Proteins in extracellular vesicles from pig oviductal fluid

Extracellular vesicles were isolated by serial ultracentrifugation from oviductal flushings of sows six days after the onset of oestrus. The sows were either non-inseminated or artificially inseminated with one of three cumulative boar ejaculate fractions (sperm-rich fraction alone, plus the intermediate fraction, or plus the post-sperm-rich fraction), and all of these groups are combined here. Oviductal vesicles carry proteins thought to take part in gamete transport, fertilisation and early embryo–maternal signalling.

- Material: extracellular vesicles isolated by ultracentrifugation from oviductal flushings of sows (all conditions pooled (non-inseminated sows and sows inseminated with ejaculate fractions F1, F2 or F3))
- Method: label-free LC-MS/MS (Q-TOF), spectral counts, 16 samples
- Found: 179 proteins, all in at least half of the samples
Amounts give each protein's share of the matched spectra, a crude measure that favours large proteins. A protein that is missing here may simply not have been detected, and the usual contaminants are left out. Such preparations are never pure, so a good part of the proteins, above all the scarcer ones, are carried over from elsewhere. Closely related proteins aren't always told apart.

| Rank | Id | Protein name | Share (%) | Seen in |
| --- | --- | --- | --- | --- |
| 1 | HSP90AA1 | Heat shock protein HSP 90-alpha | 6.9 | 16/16 |
| 2 | TUBA1B | Tubulin alpha-1B chain | 3.4 | 16/16 |
| 3 | VCP | Transitional endoplasmic reticulum ATPase | 3.3 | 16/16 |
| 4 | ANXA2 | Annexin A2 | 3.2 | 16/16 |
| 5 | TUBB4B | Tubulin beta 4B class IVb | 3.2 | 16/16 |
| 6 | HSPA8 | Heat shock protein family A (Hsp70) member 8 | 2.5 | 16/16 |
| 7 | OVGP1 | Oviduct-specific glycoprotein | 2.3 | 16/16 |
| 8 | ACTB | Actin, cytoplasmic 1 | 2.2 | 16/16 |
| 9 | ANXA5 | Annexin | 1.9 | 16/16 |
| 10 | ATP2B2 | Calcium-transporting ATPase | 1.8 | 16/16 |
| 11 | IGHM | Ig mu chain C region | 1.8 | 16/16 |
| 12 | A0A8D0RRW8 | Annexin | 1.7 | 16/16 |
| 13 | PKM | Multifunctional fusion protein | 1.6 | 16/16 |
| 14 | MYH9 | Myosin-9 | 1.5 | 16/16 |
| 15 | GAPDH | Glyceraldehyde-3-phosphate dehydrogenase | 1.4 | 16/16 |
| 16 | DYNC1H1 | Cytoplasmic dynein 1 heavy chain 1 | 1.3 | 16/16 |
| 17 | A0A8D1WNQ8 | PDZ domain-containing protein | 1.2 | 16/16 |
| 18 | HSP90AB1 | Heat shock protein 90 alpha family class B member 1 | 1.1 | 16/16 |
| 19 | EZR | Ezrin | 1.1 | 16/16 |
| 20 | HSPA1B | Heat shock 70 kDa protein 1B | 1.1 | 16/16 |
| 21 | CLTC | Clathrin heavy chain | 1.1 | 16/16 |
| 22 | YWHAZ | Tyrosine 3-monooxygenase/tryptophan 5-monooxygenase activation protein zeta | 1 | 16/16 |
| 23 | A0A8D1K9Y2 | Major vault protein | 1 | 13/16 |
| 24 | CRK | 14-3-3 protein epsilon | 1 | 15/16 |
| 25 | ACE | Angiotensin-converting enzyme | 0.97 | 15/16 |
| 26 | IQGAP1 | Ras GTPase-activating-like protein IQGAP1 | 0.89 | 16/16 |
| 27 | CALM1 | Calmodulin 3 | 0.89 | 16/16 |
| 28 | CRYM | Ketimine reductase mu-crystallin | 0.85 | 16/16 |
| 29 | PPIA | Peptidyl-prolyl cis-trans isomerase A | 0.85 | 16/16 |
| 30 | NHERF1 | Na(+)/H(+) exchange regulatory cofactor NHE-RF | 0.84 | 16/16 |
| 31 | APN | Aminopeptidase | 0.79 | 14/16 |
| 32 | ANXA4 | Annexin A4 | 0.73 | 16/16 |
| 33 | ALDH1A1 | Aldehyde dehydrogenase 1A1 | 0.72 | 16/16 |
| 34 | A0A8D1M3L4 | Elongation factor 2 | 0.71 | 16/16 |
| 35 | A0A8D2AG97 | Triosephosphate isomerase | 0.71 | 16/16 |
| 36 | HSPB1 | Heat shock protein beta-1 | 0.69 | 16/16 |
| 37 | GSN | Gelsolin | 0.69 | 15/16 |
| 38 | EEF1A1 | Eukaryotic translation elongation factor 1 alpha 1 | 0.68 | 16/16 |
| 39 | CKB | Creatine kinase B-type | 0.63 | 16/16 |
| 40 | CAPS | Calcyphosin | 0.61 | 16/16 |
| 41 | A0A4X1TWK8 | BAR/IMD domain-containing adapter protein 2-like 1 | 0.58 | 15/16 |
| 42 | PRDX6 | Peroxiredoxin-6 | 0.57 | 16/16 |
| 43 | A0A8D1XVV4 | CLIC N-terminal domain-containing protein | 0.53 | 16/16 |
| 44 | GNAI2 | Guanine nucleotide-binding protein G(i) subunit alpha-2 | 0.52 | 16/16 |
| 45 | MUC4 | Mucin 4 transcript variant 4 | 0.49 | 14/16 |
| 46 | CLU | Clusterin | 0.47 | 16/16 |
| 47 | AKR1A1 | Aldo-keto reductase family 1 member A1 | 0.46 | 16/16 |
| 48 | LDHB | L-lactate dehydrogenase B chain | 0.46 | 16/16 |
| 49 | FASN | Fatty acid synthase | 0.45 | 16/16 |
| 50 | Capn2 | Calpain-2 catalytic subunit | 0.45 | 15/16 |
| 51 | A0A480XZU6 | Annexin | 0.44 | 13/16 |
| 52 | A0A480VUJ9 | aldehyde dehydrogenase | 0.41 | 12/16 |
| 53 | A0A4X1W695 | Protein-arginine deiminase | 0.4 | 16/16 |
| 54 | GPRC5C | G protein-coupled receptor class C group 5 member C | 0.39 | 16/16 |
| 55 | TKT | Transketolase | 0.38 | 16/16 |
| 56 | GNAQ | Guanine nucleotide-binding protein G(q) subunit alpha | 0.37 | 16/16 |
| 57 | ISYNA1 | Inositol-3-phosphate synthase 1 | 0.37 | 13/16 |
| 58 | CHD9NB | CHD9 neighbor | 0.37 | 16/16 |
| 59 | CDC42 | Cell division control protein 42 homolog | 0.36 | 13/16 |
| 60 | A0A481D4T2 | Guanine nucleotide-binding protein G(I)/G(S)/G(T) subunit beta-2 | 0.36 | 15/16 |
| 61 | PGAM1 | Phosphoglycerate mutase | 0.36 | 11/16 |
| 62 | MYL6 | Myosin light polypeptide 6 | 0.34 | 13/16 |
| 63 | A0A8D0NX06 | RuvB-like helicase | 0.34 | 15/16 |
| 64 | A0A8D1IK38 | Transitional endoplasmic reticulum ATPase | 0.34 | 15/16 |
| 65 | GNB1 | G protein subunit beta 1 | 0.34 | 16/16 |
| 66 | DDAH2 | DDAH family member 2, ADMA-independent | 0.32 | 15/16 |
| 67 | SLC34A2 | Sodium-dependent phosphate transport protein 2B | 0.31 | 12/16 |
| 68 | CFL1 | Cofilin-1 | 0.31 | 16/16 |
| 69 | PSMC4 | 26S proteasome regulatory subunit 6B | 0.31 | 14/16 |
| 70 | PARK7 | Parkinson disease protein 7 homolog | 0.29 | 12/16 |
| 71 | MDH1 | Malate dehydrogenase, cytoplasmic | 0.29 | 13/16 |
| 72 | RPLP0 | Large ribosomal subunit protein uL10 | 0.28 | 14/16 |
| 73 | A0A480R622 | phosphopyruvate hydratase | 0.28 | 13/16 |
| 74 | PSMA2 | Proteasome subunit alpha type-2 | 0.28 | 16/16 |
| 75 | KCTD12 | Potassium channel tetramerization domain containing 12 | 0.28 | 13/16 |
| 76 | GC | Vitamin D-binding protein | 0.28 | 9/16 |
| 77 | ALDOA | Fructose-bisphosphate aldolase | 0.27 | 10/16 |
| 78 | DMBT1 | Scavenger receptor cysteine-rich domain-containing protein DMBT1 | 0.27 | 11/16 |
| 79 | A0A480IFL7 | Keratin, type I cytoskeletal 19 | 0.26 | 10/16 |
| 80 | PRDX5 | Peroxiredoxin-5 | 0.26 | 15/16 |
| 81 | ESD | S-formylglutathione hydrolase | 0.26 | 13/16 |
| 82 | PPP2R1A | Serine/threonine-protein phosphatase 2A 65 kDa regulatory subunit A alpha isoform | 0.25 | 15/16 |
| 83 | A0A8D0Z5W5 | Fibrinogen beta chain | 0.24 | 9/16 |
| 84 | A0A480JT72 | RuvB-like helicase | 0.24 | 8/16 |
| 85 | A0A480UPA5 | Guanine nucleotide-binding protein G(s) subunit alpha | 0.24 | 14/16 |
| 86 | RPS7 | 40S ribosomal protein S7 | 0.24 | 14/16 |
| 87 | YWHAB | Tyrosine 3-monooxygenase/tryptophan 5-monooxygenase activation protein beta | 0.23 | 12/16 |
| 88 | A0A480TAZ7 | Adenylyl cyclase-associated protein 1 isoform X1 | 0.23 | 13/16 |
| 89 | A0A8D0N9Z2 | Tetratricopeptide repeat protein 38 | 0.23 | 14/16 |
| 90 | ANXA1 | Annexin A1 | 0.23 | 16/16 |
| 91 | S100A10 | Protein S100-A10 | 0.22 | 16/16 |
| 92 | PODXL | Podocalyxin | 0.22 | 16/16 |
| 93 | A2M | Alpha-2-macroglobulin | 0.22 | 10/16 |
| 94 | SLC15A2 | Solute carrier family 15 member 2 | 0.22 | 10/16 |
| 95 | ARF1 | ADP ribosylation factor 1 | 0.22 | 12/16 |
| 96 | Hsph1 | Heat shock protein 105 kDa | 0.21 | 13/16 |
| 97 | RPS2 | Small ribosomal subunit protein uS5 | 0.21 | 10/16 |
| 98 | A0A480I033 | Bifunctional glutamate/proline--tRNA ligase | 0.21 | 9/16 |
| 99 | PSMA1 | Proteasome subunit alpha type | 0.21 | 10/16 |
| 100 | CCT6A | T-complex protein 1 subunit zeta | 0.2 | 13/16 |
| 101 | PSMC5 | 26S proteasome regulatory subunit 8 | 0.19 | 11/16 |
| 102 | ZMYND10 | Zinc finger MYND domain-containing protein 10 | 0.19 | 14/16 |
| 103 | A0A4X1UPM3 | 26S proteasome non-ATPase regulatory subunit 2 | 0.19 | 13/16 |
| 104 | A0A481D1J9 | Eukaryotic translation initiation factor 3 subunit F | 0.19 | 14/16 |
| 105 | CD109 | CD109 antigen | 0.18 | 9/16 |
| 106 | SLC28A3 | Sodium/nucleoside cotransporter | 0.18 | 10/16 |
| 107 | CLIC1 | Chloride intracellular channel protein 1 | 0.18 | 15/16 |
| 108 | ATP1A1 | Sodium/potassium-transporting ATPase subunit alpha-1 | 0.18 | 11/16 |
| 109 | STOM | Stomatin | 0.18 | 10/16 |
| 110 | S100A11 | Protein S100-A11 | 0.18 | 11/16 |
| 111 | EPPK1 | Epiplakin | 0.18 | 9/16 |
| 112 | PSMC3 | 26S proteasome regulatory subunit 6A | 0.18 | 12/16 |
| 113 | GNA11 | Guanine nucleotide-binding protein subunit alpha-11 | 0.17 | 14/16 |
| 114 | IQGAP2 | IQ motif containing GTPase activating protein 2 | 0.17 | 11/16 |
| 115 | LOC100525692 | 60S ribosomal protein L7a | 0.17 | 8/16 |
| 116 | TCP1 | T-complex protein 1 subunit alpha | 0.17 | 13/16 |
| 117 | RAN | GTP-binding nuclear protein Ran | 0.17 | 13/16 |
| 118 | GDI1 | Rab GDP dissociation inhibitor | 0.17 | 12/16 |
| 119 | SDCBP | Syndecan binding protein | 0.16 | 11/16 |
| 120 | A0A8D0Z0R5 | Fibrinogen alpha chain | 0.16 | 10/16 |
| 121 | A0A480I0J4 | Syntaxin-binding protein 1 | 0.16 | 12/16 |
| 122 | DNAJA4 | DnaJ heat shock protein family (Hsp40) member A4 | 0.16 | 13/16 |
| 123 | FGG | Fibrinogen gamma chain | 0.15 | 9/16 |
| 124 | ODAD2 | Outer dynein arm-docking complex subunit 2 | 0.15 | 10/16 |
| 125 | TUBA1A | Tubulin alpha-1A chain | 0.15 | 10/16 |
| 126 | RPS23 | Small ribosomal subunit protein uS12 | 0.15 | 9/16 |
| 127 | TPPP3 | Tubulin polymerization-promoting protein family member 3 | 0.15 | 10/16 |
| 128 | A0A4X1U877 | Large ribosomal subunit protein P1 | 0.15 | 11/16 |
| 129 | VNN2 | CN hydrolase domain-containing protein | 0.14 | 10/16 |
| 130 | MYL12A | Myosin light chain 12A | 0.14 | 9/16 |
| 131 | CCT5 | T-complex protein 1 subunit epsilon | 0.14 | 12/16 |
| 132 | RAB1A | Ras-related protein Rab-1A | 0.14 | 11/16 |
| 133 | A0A8D0XGT6 | Cysteine-rich protein 2 | 0.13 | 11/16 |
| 134 | A0A480VAM8 | Interferon-induced transmembrane protein 1 | 0.13 | 12/16 |
| 135 | RPS8 | 40S ribosomal protein S8 | 0.13 | 8/16 |
| 136 | YWHAQ | Tyrosine 3-monooxygenase/tryptophan 5-monooxygenase activation protein theta | 0.13 | 12/16 |
| 137 | A0A8D1WJW4 | Large ribosomal subunit protein uL4 | 0.13 | 10/16 |
| 138 | APOA1 | Apolipoprotein A-I | 0.13 | 8/16 |
| 139 | CAND1 | Cullin associated and neddylation dissociated 1 | 0.13 | 10/16 |
| 140 | A0A8D0Z3A5 | Carbonyl reductase (NADPH) | 0.13 | 10/16 |
| 141 | RHOC | Ras homolog family member C | 0.13 | 10/16 |
| 142 | ACTA1 | Actin, alpha skeletal muscle | 0.13 | 9/16 |
| 143 | P62802 | Histone H4 | 0.13 | 8/16 |
| 144 | A0A480T4E2 | Lipopolysaccharide-responsive and beige-like anchor protein | 0.12 | 9/16 |
| 145 | RACK1 | Small ribosomal subunit protein RACK1 | 0.12 | 9/16 |
| 146 | TUBB | Tubulin beta chain | 0.12 | 11/16 |
| 147 | A0A8W4FC14 | Ig-like domain-containing protein | 0.12 | 11/16 |
| 148 | CCT7 | T-complex protein 1 subunit eta | 0.12 | 10/16 |
| 149 | PDCD6IP | Programmed cell death 6-interacting protein | 0.11 | 10/16 |
| 150 | RPS4X | 40S ribosomal protein S4 | 0.11 | 9/16 |
| 151 | DNAJA1 | DnaJ homolog subfamily A member 1 | 0.11 | 11/16 |
| 152 | PPP2CA | Serine/threonine-protein phosphatase 2A catalytic subunit alpha isoform | 0.11 | 9/16 |
| 153 | GPM6A | Neuronal membrane glycoprotein M6-a | 0.11 | 9/16 |
| 154 | ARHGDIA | Rho GDP-dissociation inhibitor 1 | 0.1 | 10/16 |
| 155 | COPA | Coatomer subunit alpha | 0.1 | 9/16 |
| 156 | RPL18 | Large ribosomal subunit protein eL18 | 0.1 | 9/16 |
| 157 | ANXA6 | Annexin | 0.1 | 9/16 |
| 158 | LTA4H | Leukotriene A(4) hydrolase | 0.098 | 9/16 |
| 159 | A0A480KBW0 | Fibronectin | 0.096 | 8/16 |
| 160 | A0A8D0WM34 | 6-phosphogluconate dehydrogenase, decarboxylating | 0.095 | 8/16 |
| 161 | RPL17 | Large ribosomal subunit protein uL22 | 0.095 | 8/16 |
| 162 | PKHD1L1 | Fibrocystin-L | 0.091 | 8/16 |
| 163 | UBC | Polyubiquitin-C | 0.09 | 9/16 |
| 164 | STEAP4 | Metalloreductase STEAP4 | 0.09 | 8/16 |
| 165 | TXN | Thioredoxin | 0.087 | 8/16 |
| 166 | ADIRF | Adiposis regulatory factor | 0.087 | 9/16 |
| 167 | S100A1 | Protein S100-A1 | 0.087 | 8/16 |
| 168 | RNH1 | Ribonuclease inhibitor | 0.086 | 8/16 |
| 169 | ACTR3 | Actin related protein 3 | 0.085 | 9/16 |
| 170 | RALB | small monomeric GTPase | 0.085 | 9/16 |
| 171 | CAPNS1 | Calpain small subunit 1 | 0.085 | 8/16 |
| 172 | PFN1 | Profilin | 0.084 | 8/16 |
| 173 | COPB2 | Coatomer subunit beta' | 0.081 | 8/16 |
| 174 | BASP1 | Brain abundant membrane attached signal protein 1 | 0.081 | 8/16 |
| 175 | GNG12 | Guanine nucleotide-binding protein subunit gamma | 0.077 | 9/16 |
| 176 | FLNB | Filamin B | 0.076 | 8/16 |
| 177 | A0A480KFC3 | ATP-dependent 6-phosphofructokinase | 0.071 | 8/16 |
| 178 | SLC44A4 | Choline transporter-like protein 4 | 0.071 | 8/16 |
| 179 | PYGL | Alpha-1,4 glucan phosphorylase | 0.069 | 8/16 |

Oviduct-specific glycoprotein (OVGP1), a secreted marker of oviductal epithelium, ranks among the most abundant proteins, alongside chaperones (HSP90, HSPA8), tubulins, actin, VCP and several annexins that are typical of extracellular vesicle preparations. Values are each protein's share of the spectra counted, not absolute amounts.